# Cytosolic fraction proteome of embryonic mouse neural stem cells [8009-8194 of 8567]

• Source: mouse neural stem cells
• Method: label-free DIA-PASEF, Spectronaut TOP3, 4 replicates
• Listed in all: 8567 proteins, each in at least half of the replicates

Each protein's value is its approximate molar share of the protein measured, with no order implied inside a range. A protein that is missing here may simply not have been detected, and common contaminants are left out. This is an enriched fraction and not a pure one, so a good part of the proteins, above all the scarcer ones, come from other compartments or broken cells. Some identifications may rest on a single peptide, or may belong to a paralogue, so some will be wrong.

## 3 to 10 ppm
{"gene_name": "Ablim1", "protein_name": "Actin-binding LIM protein 1", "usual_location": "cytoplasm and cytoskeleton"}
{"gene_name": "Acvr2a", "protein_name": "Activin receptor type-2A", "usual_location": "cell membrane"}
{"gene_name": "Arhgap23", "protein_name": "Rho GTPase-activating protein 23", "usual_location": ""}
{"gene_name": "Arhgap27", "protein_name": "Rho GTPase-activating protein 27", "usual_location": "cytoplasm and membrane"}
{"gene_name": "Arid3a", "protein_name": "AT-rich interactive domain-containing protein 3A", "usual_location": "nucleus and cytoplasm"}
{"gene_name": "Atf6b", "protein_name": "Cyclic AMP-dependent transcription factor ATF-6 beta", "usual_location": "endoplasmic reticulum and nucleus"}
{"gene_name": "Atg4d", "protein_name": "Cysteine protease ATG4D", "usual_location": "cytoplasm and mitochondrion"}
{"gene_name": "Axin2", "protein_name": "Axin-2", "usual_location": "cytoplasm"}
{"gene_name": "B3gntl1", "protein_name": "Queuosine-tRNA galactosyltransferase", "usual_location": "cytoplasm"}
{"gene_name": "Bdp1", "protein_name": "Transcription factor TFIIIB component B'' homolog", "usual_location": "nucleus"}
{"gene_name": "Ccdc120", "protein_name": "Coiled-coil domain-containing protein 120", "usual_location": "cytoplasm and cytoskeleton"}
{"gene_name": "Cdc14a", "protein_name": "Dual specificity protein phosphatase CDC14A", "usual_location": "nucleus and cytoplasm"}
{"gene_name": "Cep95", "protein_name": "Centrosomal protein of 95 kDa", "usual_location": "cytoplasm and cytoskeleton"}
{"gene_name": "Col6a2", "protein_name": "Collagen alpha-2(VI) chain", "usual_location": "secreted and extracellular space"}
{"gene_name": "Colec12", "protein_name": "Collectin-12", "usual_location": "membrane"}
{"gene_name": "Cryzl2", "protein_name": "Quinone oxidoreductase-like protein 2", "usual_location": ""}
{"gene_name": "Dcn", "protein_name": "Decorin", "usual_location": "secreted and extracellular space"}
{"gene_name": "Derl2", "protein_name": "Derlin-2", "usual_location": "endoplasmic reticulum"}
{"gene_name": "Dgcr2", "protein_name": "Integral membrane protein DGCR2/IDD", "usual_location": "membrane"}
{"gene_name": "Epc1", "protein_name": "Enhancer of polycomb homolog 1", "usual_location": "nucleus and cytoplasm"}
{"gene_name": "Fbxl12", "protein_name": "F-box/LRR-repeat protein 12", "usual_location": ""}
{"gene_name": "Filip1l", "protein_name": "Filamin A-interacting protein 1-like", "usual_location": "cytoplasm and membrane"}
{"gene_name": "Gpatch3", "protein_name": "G patch domain-containing protein 3", "usual_location": "nucleus and cytoplasm"}
{"gene_name": "Hacl1", "protein_name": "2-hydroxyacyl-CoA lyase 1", "usual_location": "peroxisome"}
{"gene_name": "Itga2", "protein_name": "Integrin alpha-2", "usual_location": "membrane"}
{"gene_name": "Kctd21", "protein_name": "BTB/POZ domain-containing protein KCTD21", "usual_location": ""}
{"gene_name": "Kdsr", "protein_name": "3-ketodihydrosphingosine reductase", "usual_location": "endoplasmic reticulum"}
{"gene_name": "Kiaa0753", "protein_name": "Protein moonraker", "usual_location": "cytoplasm and cytoskeleton"}
{"gene_name": "Kmt2b", "protein_name": "Histone-lysine N-methyltransferase 2B", "usual_location": "nucleus"}
{"gene_name": "Leprotl1", "protein_name": "Leptin receptor overlapping transcript-like 1", "usual_location": "membrane"}
{"gene_name": "Lrfn1", "protein_name": "Leucine-rich repeat and fibronectin type III domain-containing protein 1", "usual_location": "membrane and synapse"}
{"gene_name": "Ltbp4", "protein_name": "Latent-transforming growth factor beta-binding protein 4", "usual_location": "secreted and extracellular space"}
{"gene_name": "Map7", "protein_name": "Ensconsin", "usual_location": "cytoplasm and perinuclear region"}
{"gene_name": "Mcfd2", "protein_name": "Multiple coagulation factor deficiency protein 2 homolog", "usual_location": "endoplasmic reticulum and Golgi"}
{"gene_name": "Mks1", "protein_name": "Tectonic-like complex member MKS1", "usual_location": "cytoplasm and cytoskeleton"}
{"gene_name": "Mnt", "protein_name": "Max-binding protein MNT", "usual_location": "nucleus"}
{"gene_name": "Nol4", "protein_name": "Nucleolar protein 4", "usual_location": "nucleus and nucleolus"}
{"gene_name": "Nrarp", "protein_name": "Notch-regulated ankyrin repeat-containing protein", "usual_location": ""}
{"gene_name": "Pdpn", "protein_name": "Podoplanin", "usual_location": "membrane and cell projection"}
{"gene_name": "Pex12", "protein_name": "Peroxisome assembly protein 12", "usual_location": "peroxisome"}
{"gene_name": "Phf20l1", "protein_name": "PHD finger protein 20-like protein 1", "usual_location": "nucleus"}
{"gene_name": "Psma8", "protein_name": "Proteasome subunit alpha type-8", "usual_location": "nucleus"}
{"gene_name": "Rassf8", "protein_name": "Ras association domain-containing protein 8", "usual_location": ""}
{"gene_name": "Rftn1", "protein_name": "Raftlin", "usual_location": "cell membrane and cytoplasm"}
{"gene_name": "Rnf13", "protein_name": "E3 ubiquitin-protein ligase RNF13", "usual_location": "endoplasmic reticulum and late endosome membrane"}
{"gene_name": "Rprd2", "protein_name": "Regulation of nuclear pre-mRNA domain-containing protein 2", "usual_location": ""}
{"gene_name": "Scn5a", "protein_name": "Sodium channel protein type 5 subunit alpha", "usual_location": "cell membrane and cytoplasm"}
{"gene_name": "Senp7", "protein_name": "Sentrin-specific protease 7", "usual_location": "cytoplasm"}
{"gene_name": "Slc12a4", "protein_name": "Solute carrier family 12 member 4", "usual_location": "cell membrane"}
{"gene_name": "Slc12a6", "protein_name": "Solute carrier family 12 member 6", "usual_location": "cell membrane and basolateral cell membrane"}
{"gene_name": "Slc23a2", "protein_name": "Solute carrier family 23 member 2", "usual_location": "cell membrane"}
{"gene_name": "Smo", "protein_name": "Protein smoothened", "usual_location": "cell membrane and cell projection"}
{"gene_name": "Socs6", "protein_name": "Suppressor of cytokine signaling 6", "usual_location": ""}
{"gene_name": "Sppl3", "protein_name": "Signal peptide peptidase-like 3", "usual_location": "endoplasmic reticulum and Golgi"}
{"gene_name": "Sptb", "protein_name": "Spectrin beta chain, erythrocytic", "usual_location": "cytoplasm and cytoskeleton"}
{"gene_name": "Sptlc2", "protein_name": "Serine palmitoyltransferase 2", "usual_location": "endoplasmic reticulum"}
{"gene_name": "Stard3", "protein_name": "StAR-related lipid transfer protein 3", "usual_location": "late endosome membrane"}
{"gene_name": "Tasor2", "protein_name": "Protein TASOR 2", "usual_location": ""}
{"gene_name": "Tcp11l2", "protein_name": "T-complex protein 11-like protein 2", "usual_location": "cytoplasm and cytoskeleton"}
{"gene_name": "Tmem127", "protein_name": "Transmembrane protein 127", "usual_location": "cell membrane and cytoplasm"}
{"gene_name": "Trim68", "protein_name": "E3 ubiquitin-protein ligase TRIM68", "usual_location": "cytoplasm and perinuclear region"}
{"gene_name": "Ulk2", "protein_name": "Serine/threonine-protein kinase ULK2", "usual_location": "cytoplasmic vesicle membrane"}
{"gene_name": "Vav3", "protein_name": "Guanine nucleotide exchange factor VAV3", "usual_location": ""}
{"gene_name": "Zbtb3", "protein_name": "Zinc finger and BTB domain-containing protein 3", "usual_location": "nucleus"}
{"gene_name": "Zbtb6", "protein_name": "Zinc finger and BTB domain-containing protein 6", "usual_location": "nucleus"}

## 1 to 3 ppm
{"gene_name": "Ackr3", "protein_name": "Atypical chemokine receptor 3", "usual_location": "cell membrane and early endosome"}
{"gene_name": "Adck1", "protein_name": "AarF domain-containing protein kinase 1", "usual_location": "mitochondrion"}
{"gene_name": "Akr1c21", "protein_name": "Aldo-keto reductase family 1 member C21", "usual_location": "cytoplasm"}
{"gene_name": "Anks1b", "protein_name": "Ankyrin repeat and sterile alpha motif domain-containing protein 1B", "usual_location": "cytoplasm and nucleus"}
{"gene_name": "Anks6", "protein_name": "Ankyrin repeat and SAM domain-containing protein 6", "usual_location": "cell projection and cilium"}
{"gene_name": "Anpep", "protein_name": "Aminopeptidase N", "usual_location": "cell membrane"}
{"gene_name": "Antxr2", "protein_name": "Anthrax toxin receptor 2", "usual_location": "membrane"}
{"gene_name": "Arl4c", "protein_name": "ADP-ribosylation factor-like protein 4C", "usual_location": "cell projection and filopodium"}
{"gene_name": "B3gat3", "protein_name": "Galactosylgalactosylxylosylprotein 3-beta-glucuronosyltransferase 3", "usual_location": "Golgi"}
{"gene_name": "Bahcc1", "protein_name": "BAH and coiled-coil domain-containing protein 1", "usual_location": ""}
{"gene_name": "Bcl2l11", "protein_name": "Bcl-2-like protein 11", "usual_location": "membrane and mitochondrion"}
{"gene_name": "Bcor", "protein_name": "BCL-6 corepressor", "usual_location": "nucleus"}
{"gene_name": "Bicra", "protein_name": "BRD4-interacting chromatin-remodeling complex-associated protein", "usual_location": "nucleus"}
{"gene_name": "C2cd2l", "protein_name": "Phospholipid transfer protein C2CD2L", "usual_location": "endoplasmic reticulum and cell membrane"}
{"gene_name": "Cacna1a", "protein_name": "Voltage-dependent P/Q-type calcium channel subunit alpha-1A", "usual_location": "cell membrane"}
{"gene_name": "Camk2b", "protein_name": "Calcium/calmodulin-dependent protein kinase type II subunit beta", "usual_location": "cytoplasm and cytoskeleton"}
{"gene_name": "Ccdc136", "protein_name": "Coiled-coil domain-containing protein 136", "usual_location": "cytoplasmic vesicle and secretory vesicle"}
{"gene_name": "Ccdc28b", "protein_name": "Coiled-coil domain-containing protein 28B", "usual_location": "cytoplasm and cytoskeleton"}
{"gene_name": "Cd44", "protein_name": "CD44 antigen", "usual_location": "cell membrane and cell projection"}
{"gene_name": "Cd82", "protein_name": "CD82 antigen", "usual_location": "cell membrane and cytoplasmic vesicle"}
{"gene_name": "Cdc42bpg", "protein_name": "Serine/threonine-protein kinase MRCK gamma", "usual_location": "cytoplasm"}
{"gene_name": "Cenpm", "protein_name": "Centromere protein M", "usual_location": "nucleus and cytoplasm"}
{"gene_name": "Cep72", "protein_name": "Centrosomal protein of 72 kDa", "usual_location": "cytoplasm and cytoskeleton"}
{"gene_name": "Cmc1", "protein_name": "COX assembly mitochondrial protein homolog", "usual_location": "mitochondrion"}
{"gene_name": "Col6A3_WT", "protein_name": "", "usual_location": ""}
{"gene_name": "Cyld", "protein_name": "Ubiquitin carboxyl-terminal hydrolase CYLD", "usual_location": "cytoplasm and perinuclear region"}
{"gene_name": "Doc2a", "protein_name": "Double C2-like domain-containing protein alpha", "usual_location": "cytoplasmic vesicle and secretory vesicle"}
{"gene_name": "Dtnb", "protein_name": "Dystrobrevin beta", "usual_location": "cytoplasm and postsynaptic density"}
{"gene_name": "Eeig2", "protein_name": "EEIG family member 2", "usual_location": ""}
{"gene_name": "Egflam", "protein_name": "Pikachurin", "usual_location": "secreted and extracellular space"}
{"gene_name": "Emilin2", "protein_name": "EMILIN-2", "usual_location": "secreted and extracellular space"}
{"gene_name": "Entpd5", "protein_name": "Ectonucleoside triphosphate diphosphohydrolase 5", "usual_location": "endoplasmic reticulum and secreted"}
{"gene_name": "Epc2", "protein_name": "Enhancer of polycomb homolog 2", "usual_location": "nucleus"}
{"gene_name": "Ephb3", "protein_name": "Ephrin type-B receptor 3", "usual_location": "cell membrane and cell projection"}
{"gene_name": "Extl3", "protein_name": "Exostosin-like 3", "usual_location": "endoplasmic reticulum and Golgi"}
{"gene_name": "Fam117a", "protein_name": "Protein FAM117A", "usual_location": ""}
{"gene_name": "Fam13b", "protein_name": "Protein FAM13B", "usual_location": ""}
{"gene_name": "Fam219a", "protein_name": "Protein FAM219A", "usual_location": ""}
{"gene_name": "Fancm", "protein_name": "Fanconi anemia group M protein homolog", "usual_location": "nucleus"}
{"gene_name": "Farp2", "protein_name": "FERM, ARHGEF and pleckstrin domain-containing protein 2", "usual_location": ""}
{"gene_name": "Fchsd1", "protein_name": "F-BAR and double SH3 domains protein 1", "usual_location": "cytoplasm and perikaryon"}
{"gene_name": "Foxp1", "protein_name": "Forkhead box protein P1", "usual_location": "nucleus"}
{"gene_name": "Gk", "protein_name": "Glycerol kinase", "usual_location": "mitochondrion and nucleus"}
{"gene_name": "Glt1d1", "protein_name": "Glycosyltransferase 1 domain-containing protein 1", "usual_location": "secreted"}
{"gene_name": "Gstt1", "protein_name": "Glutathione S-transferase theta-1", "usual_location": "cytoplasm and nucleus"}
{"gene_name": "Hmgn3", "protein_name": "High mobility group nucleosome-binding domain-containing protein 3", "usual_location": "nucleus"}
{"gene_name": "Hps6", "protein_name": "BLOC-2 complex member HPS6", "usual_location": "microsome membrane and cytoplasm"}
{"gene_name": "Igdcc4", "protein_name": "Immunoglobulin superfamily DCC subclass member 4", "usual_location": "cell membrane"}
{"gene_name": "Inhca", "protein_name": "Inhibitor of carbonic anhydrase", "usual_location": "secreted"}
{"gene_name": "Itga11", "protein_name": "Integrin alpha-11", "usual_location": "membrane"}
{"gene_name": "Jam2", "protein_name": "Junctional adhesion molecule B", "usual_location": "cell membrane and cell junction"}
{"gene_name": "Kdelr1", "protein_name": "ER lumen protein-retaining receptor 1", "usual_location": "Golgi and cytoplasmic vesicle"}
{"gene_name": "Kif18a", "protein_name": "Kinesin-like protein KIF18A", "usual_location": "cell projection and ruffle"}
{"gene_name": "Kif24", "protein_name": "Kinesin-like protein KIF24", "usual_location": "cytoplasm and cytoskeleton"}
{"gene_name": "Kmt2d", "protein_name": "Histone-lysine N-methyltransferase 2D", "usual_location": "nucleus"}
{"gene_name": "Lama1", "protein_name": "Laminin subunit alpha-1", "usual_location": "secreted and extracellular space"}
{"gene_name": "Lrfn4", "protein_name": "Leucine-rich repeat and fibronectin type-III domain-containing protein 4", "usual_location": "membrane"}
{"gene_name": "Lrrc8c", "protein_name": "Volume-regulated anion channel subunit LRRC8C", "usual_location": "cell membrane and endoplasmic reticulum"}
{"gene_name": "Manba", "protein_name": "Beta-mannosidase", "usual_location": "lysosome"}
{"gene_name": "Manbal", "protein_name": "Protein MANBAL", "usual_location": "membrane"}
{"gene_name": "Mbtps1", "protein_name": "Membrane-bound transcription factor site-1 protease", "usual_location": "endoplasmic reticulum and Golgi"}
{"gene_name": "Mcoln2", "protein_name": "Mucolipin-2", "usual_location": "cell membrane and lysosome"}
{"gene_name": "Mdm4", "protein_name": "Protein Mdm4", "usual_location": "nucleus"}
{"gene_name": "Metap1d", "protein_name": "Methionine aminopeptidase 1D, mitochondrial", "usual_location": "mitochondrion"}
{"gene_name": "Mospd1", "protein_name": "Motile sperm domain-containing protein 1", "usual_location": "endoplasmic reticulum and Golgi"}
{"gene_name": "Nell2", "protein_name": "Protein kinase C-binding protein NELL2", "usual_location": "secreted"}
{"gene_name": "Nudt18", "protein_name": "8-oxo-dGDP phosphatase NUDT18", "usual_location": ""}
{"gene_name": "Nudt8", "protein_name": "Mitochondrial coenzyme A diphosphatase NUDT8", "usual_location": "mitochondrion"}
{"gene_name": "Nyap1", "protein_name": "Neuronal tyrosine-phosphorylated phosphoinositide-3-kinase adapter 1", "usual_location": ""}
{"gene_name": "Osbpl10", "protein_name": "Oxysterol-binding protein-related protein 10", "usual_location": "cytoplasm and cytoskeleton"}
{"gene_name": "Pcdh18", "protein_name": "Protocadherin 18", "usual_location": "cell membrane"}
{"gene_name": "Pex13", "protein_name": "Peroxisomal membrane protein PEX13", "usual_location": "peroxisome"}
{"gene_name": "Pid1", "protein_name": "PTB-containing, cubilin and LRP1-interacting protein", "usual_location": "cytoplasm"}
{"gene_name": "Polg", "protein_name": "DNA polymerase subunit gamma-1", "usual_location": "mitochondrion"}
{"gene_name": "Ppp1r1b", "protein_name": "Protein phosphatase 1 regulatory subunit 1B", "usual_location": "cytoplasm"}
{"gene_name": "Ptger1", "protein_name": "Prostaglandin E2 receptor EP1 subtype", "usual_location": "cell membrane"}
{"gene_name": "Pxylp1", "protein_name": "2-phosphoxylose phosphatase 1", "usual_location": "Golgi"}
{"gene_name": "Q3UPC7", "protein_name": "Uncharacterized protein KIAA0825 homolog", "usual_location": ""}
{"gene_name": "Q6GQU0", "protein_name": "UPF0524 protein C3orf70 homolog", "usual_location": ""}
{"gene_name": "Rasgef1b", "protein_name": "Ras-GEF domain-containing family member 1B", "usual_location": "early endosome and late endosome"}
{"gene_name": "Rigi", "protein_name": "Antiviral innate immune response receptor RIG-I", "usual_location": "cytoplasm and cell projection"}
{"gene_name": "Rnf145", "protein_name": "RING finger protein 145", "usual_location": "endoplasmic reticulum"}
{"gene_name": "S100a14", "protein_name": "Protein S100-A14", "usual_location": "cytoplasm"}
{"gene_name": "Senp2", "protein_name": "Sentrin-specific protease 2", "usual_location": "nucleus and nuclear pore complex"}
{"gene_name": "Setd5", "protein_name": "Histone-lysine N-methyltransferase SETD5", "usual_location": "nucleus and chromosome"}
{"gene_name": "Sgip1", "protein_name": "SH3-containing GRB2-like protein 3-interacting protein 1", "usual_location": "membrane and clathrin-coated pit"}
{"gene_name": "Sgsm1", "protein_name": "Small G protein signaling modulator 1", "usual_location": "Golgi and cytoplasm"}
{"gene_name": "Six4", "protein_name": "Homeobox protein SIX4", "usual_location": "nucleus and cytoplasm"}
{"gene_name": "Skida1", "protein_name": "SKI/DACH domain-containing protein 1", "usual_location": ""}
{"gene_name": "Slc19a1", "protein_name": "Reduced folate transporter", "usual_location": "cell membrane and apical cell membrane"}
{"gene_name": "Slc30a5", "protein_name": "Proton-coupled zinc antiporter SLC30A5", "usual_location": "Golgi and cytoplasmic vesicle"}
{"gene_name": "Sncaip", "protein_name": "Synphilin-1", "usual_location": ""}
{"gene_name": "Sparcl1", "protein_name": "SPARC-like protein 1", "usual_location": "secreted and extracellular space"}
{"gene_name": "Spon1", "protein_name": "Spondin-1", "usual_location": "secreted and extracellular space"}
{"gene_name": "St6galnac3", "protein_name": "Alpha-N-acetylgalactosaminide alpha-2,6-sialyltransferase 3", "usual_location": "Golgi"}
{"gene_name": "Stx2", "protein_name": "Syntaxin-2", "usual_location": "membrane"}
{"gene_name": "Tceal9", "protein_name": "Transcription elongation factor A protein-like 9", "usual_location": "nucleus"}
{"gene_name": "Tedc2", "protein_name": "Tubulin epsilon and delta complex protein 2", "usual_location": "cell projection and cilium"}
{"gene_name": "Tenm2", "protein_name": "Teneurin-2", "usual_location": "cell membrane and presynaptic cell membrane"}
{"gene_name": "Tex13c1", "protein_name": "Testis-expressed protein 13C-1", "usual_location": ""}
{"gene_name": "Them4", "protein_name": "Acyl-coenzyme A thioesterase THEM4", "usual_location": "cell membrane and cell projection"}
{"gene_name": "Them6", "protein_name": "Protein THEM6", "usual_location": "secreted"}
{"gene_name": "Tjp3", "protein_name": "Tight junction protein ZO-3", "usual_location": "cell membrane and cell junction"}
{"gene_name": "Tmem128", "protein_name": "Transmembrane protein 128", "usual_location": "membrane"}
{"gene_name": "Tmem131", "protein_name": "Transmembrane protein 131", "usual_location": "membrane"}
{"gene_name": "Tmem132c", "protein_name": "Transmembrane protein 132C", "usual_location": "membrane"}
{"gene_name": "Tmem176b", "protein_name": "Transmembrane protein 176B", "usual_location": "nucleus"}
{"gene_name": "Tshz3", "protein_name": "Teashirt homolog 3", "usual_location": "nucleus and cell projection"}
{"gene_name": "Vgll4", "protein_name": "Transcription cofactor vestigial-like protein 4", "usual_location": "nucleus"}
{"gene_name": "Xkr7", "protein_name": "XK-related protein 7", "usual_location": "cell membrane"}
{"gene_name": "Zbtb45", "protein_name": "Zinc finger and BTB domain-containing protein 45", "usual_location": "nucleus"}
{"gene_name": "Zdhhc5", "protein_name": "Palmitoyltransferase ZDHHC5", "usual_location": "cell membrane"}
{"gene_name": "Zfp3", "protein_name": "Zinc finger protein 3", "usual_location": "nucleus"}
{"gene_name": "Zmat1", "protein_name": "Zinc finger matrin-type protein 1", "usual_location": "nucleus"}
{"gene_name": "Zmat5", "protein_name": "Zinc finger matrin-type protein 5", "usual_location": "nucleus"}
{"gene_name": "Znf276", "protein_name": "Zinc finger protein 276", "usual_location": "nucleus and chromosome"}
{"gene_name": "Znf496", "protein_name": "Zinc finger protein 496", "usual_location": "nucleus"}
{"gene_name": "Znf691", "protein_name": "Zinc finger protein 691", "usual_location": "nucleus"}
{"gene_name": "Znf827", "protein_name": "Zinc finger protein 827", "usual_location": "nucleus and chromosome"}
{"gene_name": "Znrf1", "protein_name": "E3 ubiquitin-protein ligase ZNRF1", "usual_location": "endosome and lysosome"}
{"gene_name": "Zscan2", "protein_name": "Zinc finger and SCAN domain-containing protein 2", "usual_location": "nucleus"}